psme-3 Proteasome activator complex subunit 3 in Caenorhabditis elegans

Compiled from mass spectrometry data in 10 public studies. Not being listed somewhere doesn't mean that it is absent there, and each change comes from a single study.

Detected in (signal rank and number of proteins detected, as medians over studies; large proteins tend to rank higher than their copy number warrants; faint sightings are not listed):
* gonad — #660 of 2500 (1 study)
* whole animal — #1200 of 5200 (2 studies, 930 to 1400)
* intestine — #830 of 2100 (1 study)
* whole organism — #1500 of 4300 (4 studies, 1200 to 2000)
* whole body — #1500 of 3500 (2 studies, 810 to 2200)
* embryo — #1300 of 1900 (1 study)